DNA polymerase alpha subunit B (A0A3B3ITS5) in Homo sapiens

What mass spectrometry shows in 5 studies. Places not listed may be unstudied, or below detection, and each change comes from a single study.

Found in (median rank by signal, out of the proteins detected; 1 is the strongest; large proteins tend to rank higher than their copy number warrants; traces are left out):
GSC456 glioblastoma stem cells | #3900 of 7000 (1 study)
iPSC-derived astrocytes (Homo sapiens with JC polyomavirus) | #4100 of 7600 (1 study)
AML cells | #3600 of 5700 (1 study)

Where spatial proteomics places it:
cytosol | SGBS preadipocytes

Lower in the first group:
YRDC knockdown vs control knockdown, both in high threonine medium — human GSC456 glioblastoma stem cells — 1.5-fold (n=4)
day 60 vs day 5 of maturation, wild type — human iPSC-derived cardiomyocytes — 5.2-fold (n=3)
day 60 vs day 5 of maturation, cTnC D65A mutant — human iPSC-derived cardiomyocytes — 7-fold (n=3)